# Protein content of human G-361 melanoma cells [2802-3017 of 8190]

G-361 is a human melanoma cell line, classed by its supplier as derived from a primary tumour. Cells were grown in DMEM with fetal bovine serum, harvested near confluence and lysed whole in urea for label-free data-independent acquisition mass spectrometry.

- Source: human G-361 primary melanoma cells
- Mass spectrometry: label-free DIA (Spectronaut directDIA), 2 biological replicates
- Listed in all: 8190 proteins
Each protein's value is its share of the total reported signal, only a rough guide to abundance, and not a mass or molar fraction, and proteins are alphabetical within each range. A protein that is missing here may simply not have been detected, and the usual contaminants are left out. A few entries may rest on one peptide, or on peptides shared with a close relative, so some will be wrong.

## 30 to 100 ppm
Gene	Protein name
ADAM10	Disintegrin and metalloproteinase domain-containing protein 10
ADNP	Activity-dependent neuroprotector homeobox protein
AGPAT1	1-acyl-sn-glycerol-3-phosphate acyltransferase alpha
AKAP8L	A-kinase anchor protein 8-like
AKT1	RAC-alpha serine/threonine-protein kinase
ALDH2	Aldehyde dehydrogenase, mitochondrial
ALG2	Alpha-1,3/1,6-mannosyltransferase ALG2
ANAPC7	Anaphase-promoting complex subunit 7
APP	Amyloid-beta precursor protein
ARFGAP2	ADP-ribosylation factor GTPase-activating protein 2
ARFIP2	Arfaptin-2
ARHGAP45	Rho GTPase-activating protein 45
ARHGEF7	Rho guanine nucleotide exchange factor 7
ARL6IP4	ADP-ribosylation factor-like protein 6-interacting protein 4
ASPSCR1	Tether containing UBX domain for GLUT4
ATXN2	Ataxin-2
AUH	Methylglutaconyl-CoA hydratase, mitochondrial
B3GAT3	Galactosylgalactosylxylosylprotein 3-beta-glucuronosyltransferase 3
BABAM2	BRISC and BRCA1-A complex member 2
BCKDHA	2-oxoisovalerate dehydrogenase subunit alpha, mitochondrial
BET1	BET1 homolog
BPNT1	3'(2'),5'-bisphosphate nucleotidase 1
CA8	Carbonic anhydrase-related protein
CARS2	Probable cysteine--tRNA ligase, mitochondrial
CASP3	Caspase-3
CCDC86	Coiled-coil domain-containing protein 86
CDK5RAP3	CDK5 regulatory subunit-associated protein 3
CHAMP1	Chromosome alignment-maintaining phosphoprotein 1
CHCHD1	Small ribosomal subunit protein mS37
CISD2	CDGSH iron-sulfur domain-containing protein 2
CLEC16A	Protein CLEC16A
COIL	Coilin
CTH	Cystathionine gamma-lyase
CWC15	Spliceosome-associated protein CWC15 homolog
CWC27	Spliceosome-associated protein CWC27 homolog
CZIB	CXXC motif containing zinc binding protein
DCAF1	DDB1- and CUL4-associated factor 1
DDA1	DET1- and DDB1-associated protein 1
DIS3L2	DIS3-like exonuclease 2
DNAJC10	DnaJ homolog subfamily C member 10
DNAJC3	DnaJ homolog subfamily C member 3
DNAJC9	DnaJ homolog subfamily C member 9
DNAL4	Dynein axonemal light chain 4
DOCK9	Dedicator of cytokinesis protein 9
DPM3	Dolichol-phosphate mannosyltransferase subunit 3
ELP3	Elongator complex protein 3
EMC8	ER membrane protein complex subunit 8
ENY2	Transcription and mRNA export factor ENY2
EPB41L3	Band 4.1-like protein 3
ERAL1	GTPase Era, mitochondrial
ERAP1	Endoplasmic reticulum aminopeptidase 1
ERC1	ELKS/Rab6-interacting/CAST family member 1
ERLIN1	Erlin-1
EXOC2	Exocyst complex component 2
EXOC3	Exocyst complex component 3
EXOSC1	Exosome complex component CSL4
FECH	Ferrochelatase, mitochondrial
FHL1	Four and a half LIM domains protein 1
FKBP11	Peptidyl-prolyl cis-trans isomerase FKBP11
FKBP15	FK506-binding protein 15
FLYWCH2	FLYWCH family member 2
FMNL2	Formin-like protein 2
FTO	Alpha-ketoglutarate-dependent dioxygenase FTO
FXN	Frataxin, mitochondrial
GAK	Cyclin-G-associated kinase
GATAD2B	Transcriptional repressor p66-beta
GGA1	ADP-ribosylation factor-binding protein GGA1
GLRX	Glutaredoxin-1
GLRX5	Glutaredoxin-related protein 5, mitochondrial
GMFG	Glia maturation factor gamma
GNAO1	Guanine nucleotide-binding protein G(o) subunit alpha
GNG7	Guanine nucleotide-binding protein G(I)/G(S)/G(O) subunit gamma-7
GNL2	Nucleolar GTP-binding protein 2
GPATCH4	G patch domain-containing protein 4
GPR107	Protein GPR107
GTF2E1	General transcription factor IIE subunit 1
GTF3C2	General transcription factor 3C polypeptide 2
HINT2	Adenosine 5'-monophosphoramidase HINT2
HMBS	Porphobilinogen deaminase
HMGN5	High mobility group nucleosome-binding domain-containing protein 5
HSF1	Heat shock factor protein 1
IGF2BP1	Insulin-like growth factor 2 mRNA-binding protein 1
IGSF8	Immunoglobulin superfamily member 8
IKBKG	NF-kappa-B essential modulator
INTS14	Integrator complex subunit 14
IRF2BPL	Probable E3 ubiquitin-protein ligase IRF2BPL
IRF3	Interferon regulatory factor 3
ISY1	Pre-mRNA-splicing factor ISY1 homolog
ITGA11	Integrin alpha-11
ITPKB	Inositol-trisphosphate 3-kinase B
JTB	Protein JTB
KDM1A	Lysine-specific histone demethylase 1A
KIF13B	Kinesin-like protein KIF13B
LIN7C	Protein lin-7 homolog C
LNPK	Endoplasmic reticulum junction formation protein lunapark
LPXN	Leupaxin
LRCH1	Leucine-rich repeat and calponin homology domain-containing protein 1
LSM14A	Protein LSM14 homolog A
MAPK14	Mitogen-activated protein kinase 14
MBD2	Methyl-CpG-binding domain protein 2
MEMO1	Protein MEMO1
MEPCE	7SK snRNA methylphosphate capping enzyme
MICAL3	[F-actin]-monooxygenase MICAL3
MLF2	Myeloid leukemia factor 2
MLH1	DNA mismatch repair protein Mlh1
MMAB	Corrinoid adenosyltransferase MMAB
MOCOS	Molybdenum cofactor sulfurase
MON2	Protein MON2 homolog
MRPL20	Large ribosomal subunit protein bL20m
NAA25	N-alpha-acetyltransferase 25, NatB auxiliary subunit
NACC1	Nucleus accumbens-associated protein 1
NCAPG2	Condensin-2 complex subunit G2
NCLN	BOS complex subunit NCLN
NDUFV3	NADH dehydrogenase [ubiquinone] flavoprotein 3, mitochondrial
NIPSNAP3A	Protein NipSnap homolog 3A
NOC4L	Nucleolar complex protein 4 homolog
NSUN5	28S rRNA (cytosine-C(5))-methyltransferase
NUBP1	Cytosolic Fe-S cluster assembly factor NUBP1
NUMBL	Numb-like protein
NUP188	Nucleoporin NUP188
OCRL	Inositol polyphosphate 5-phosphatase OCRL
OVCA2	Esterase OVCA2
PAGR1	PAXIP1-associated glutamate-rich protein 1
PARVA	Alpha-parvin
PBK	Lymphokine-activated killer T-cell-originated protein kinase
PDCL3	Phosducin-like protein 3
PDE6D	Retinal rod rhodopsin-sensitive cGMP 3',5'-cyclic phosphodiesterase subunit delta
PIK3C3	Phosphatidylinositol 3-kinase catalytic subunit type 3
PIK3R4	Phosphoinositide 3-kinase regulatory subunit 4
PITPNA	Phosphatidylinositol transfer protein alpha isoform
PLCH1	1-phosphatidylinositol 4,5-bisphosphate phosphodiesterase eta-1
PLP1	Myelin proteolipid protein
PNO1	RNA-binding protein PNO1
POFUT2	GDP-fucose protein O-fucosyltransferase 2
POLB	DNA polymerase beta
POLR1G	DNA-directed RNA polymerase I subunit RPA34
POP7	Ribonuclease P protein subunit p20
PPM1A	Protein phosphatase 1A
PPP1R12A	Protein phosphatase 1 regulatory subunit 12A
PPP2R5E	Serine/threonine-protein phosphatase 2A 56 kDa regulatory subunit epsilon isoform
PRCP	Lysosomal Pro-X carboxypeptidase
PRKRA	Interferon-inducible double-stranded RNA-dependent protein kinase activator A
PRPSAP1	Phosphoribosyl pyrophosphate synthase-associated protein 1
PSMB9	Proteasome subunit beta type-9
PTPN12	Tyrosine-protein phosphatase non-receptor type 12
PTPN9	Tyrosine-protein phosphatase non-receptor type 9
PURA	Transcriptional activator protein Pur-alpha
QSOX1	Sulfhydryl oxidase 1
RAB3GAP2	Rab3 GTPase-activating protein non-catalytic subunit
RAB9A	Ras-related protein Rab-9A
RB1	Retinoblastoma-associated protein
RBM22	Pre-mRNA-splicing factor RBM22
RBM26	RNA-binding protein 26
RFC3	Replication factor C subunit 3
RING1	E3 ubiquitin-protein ligase RING1
RIOX1	Ribosomal oxygenase 1
RNF181	E3 ubiquitin-protein ligase RNF181
RNF20	E3 ubiquitin-protein ligase BRE1A
RNF25	E3 ubiquitin-protein ligase RNF25
RNF31	E3 ubiquitin-protein ligase RNF31
ROCK2	Rho-associated protein kinase 2
RP2	Protein XRP2
RPP25	Ribonuclease P protein subunit p25
RPRD1A	Regulation of nuclear pre-mRNA domain-containing protein 1A
SAR1A	Small COPII coat GTPase SAR1A
SARM1	NAD(+) hydrolase SARM1
SDF2	Stromal cell-derived factor 2
SEC24B	Protein transport protein Sec24B
SEH1L	Nucleoporin SEH1
SF3B5	Splicing factor 3B subunit 5
SH3GLB2	Endophilin-B2
SHMT1	Serine hydroxymethyltransferase, cytosolic
SIN3A	Paired amphipathic helix protein Sin3a
SLC30A7	Zinc transporter 7
SLK	STE20-like serine/threonine-protein kinase
SMARCB1	SWI/SNF-related matrix-associated actin-dependent regulator of chromatin subfamily B member 1
SMARCD2	SWI/SNF-related matrix-associated actin-dependent regulator of chromatin subfamily D member 2
SMCHD1	Structural maintenance of chromosomes flexible hinge domain-containing protein 1
SMG7	Nonsense-mediated mRNA decay factor SMG7
SPN	Leukosialin
SSH1	Protein phosphatase Slingshot homolog 1
ST6GALNAC1	Alpha-N-acetylgalactosaminide alpha-2,6-sialyltransferase 1
STAG2	Cohesin subunit SA-2
SURF1	Surfeit locus protein 1
SYNJ2BP	Synaptojanin-2-binding protein
TACC1	Transforming acidic coiled-coil-containing protein 1
TAPBP	Tapasin
TBL1X	F-box-like/WD repeat-containing protein TBL1X
TFIP11	Tuftelin-interacting protein 11
TIMM21	Mitochondrial import inner membrane translocase subunit Tim21
TLE1	Transducin-like enhancer protein 1
TMF1	TATA element modulatory factor
TP53I3	Quinone oxidoreductase PIG3
TRIP12	E3 ubiquitin-protein ligase TRIP12
TXNL4A	Thioredoxin-like protein 4A
UBE2D1/UBE2D4	Ubiquitin-conjugating enzyme E2 D1
UBE2G2	Ubiquitin-conjugating enzyme E2 G2
UBR5	E3 ubiquitin-protein ligase UBR5
UBXN6	UBX domain-containing protein 6
UCK2	Uridine-cytidine kinase 2
UNG	Uracil-DNA glycosylase
USP15	Ubiquitin carboxyl-terminal hydrolase 15
VASP	Vasodilator-stimulated phosphoprotein
VMA21	Vacuolar ATPase assembly integral membrane protein VMA21
VMP1	Vacuole membrane protein 1
VPS37B	Vacuolar protein sorting-associated protein 37B
VPS50	Syndetin
WASHC4	WASH complex subunit 4
WIPF3	WAS/WASL-interacting protein family member 3
XYLB	Xylulose kinase
YIPF5	Protein YIPF5
ZBTB8OS	Protein archease
ZC3H13	Zinc finger CCCH domain-containing protein 13
ZC3H14	Zinc finger CCCH domain-containing protein 14
ZFPL1	Zinc finger protein-like 1
ZNF598	E3 ubiquitin-protein ligase ZNF598